== CHLRE_13g604150v5 Uncharacterized protein, Chlamydomonas reinhardtii ==

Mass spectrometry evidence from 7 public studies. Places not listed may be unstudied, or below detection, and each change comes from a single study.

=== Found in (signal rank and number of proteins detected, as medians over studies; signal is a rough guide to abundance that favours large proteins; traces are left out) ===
cultured cells; no. 2500 of 5300 (5 studies, 1700 to 4600)

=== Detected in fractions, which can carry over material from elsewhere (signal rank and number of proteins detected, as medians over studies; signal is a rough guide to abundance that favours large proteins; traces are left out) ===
thylakoids, BN-PAGE gel region; no. 250 of 820 (1 study)

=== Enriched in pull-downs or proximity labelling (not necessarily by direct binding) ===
streptavidin pull-downs of biotinylated proteins from Chlamydomonas reinhardtii UVM4 cells | VIPP2-TurboID pull-down vs mCherry-TurboID, ambient conditions, with added biotin | 2.8-fold (n=3)
streptavidin pull-downs of biotinylated proteins from Chlamydomonas reinhardtii UVM4 cells | VIPP2-TurboID pull-down vs mCherry-TurboID, both after 2 mM H2O2 for 4 h, with added biotin | 2.1-fold (n=3)